Title: RGLG1 (E3 ubiquitin-protein ligase RGLG1) in Arabidopsis thaliana

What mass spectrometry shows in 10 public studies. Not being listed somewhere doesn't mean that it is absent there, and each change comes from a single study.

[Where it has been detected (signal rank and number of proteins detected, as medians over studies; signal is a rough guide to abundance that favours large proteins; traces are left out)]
- whole plant; no. 2700 of 10000 (1 study)
- seed; no. 2400 of 7800 (1 study)
- root; no. 3200 of 7600 (3 studies, 1900 to 3700)
- seedling; no. 2900 of 5000 (3 studies, 1900 to 4300)

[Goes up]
- seeds of Arabidopsis thaliana accession Cvi-0 vs seeds of Arabidopsis thaliana accession Col-0; Cvi-0 vs Col-0, imbibed seeds, monosomal fraction: 2.6x (n=3)
- Arabidopsis thaliana plants; nitrogen starvation vs control with nitrogen, in atg5 knockout: 2.1x (n=4)
- Arabidopsis thaliana plants; nitrogen starvation vs control with nitrogen, in atg8 nine-gene mutant: 1.9x (n=4)

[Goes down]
- whole seedlings of Arabidopsis thaliana Col-0 grown 3 days in the dark; 96 h white light vs 0 h (etiolated): 1.6x (n=3)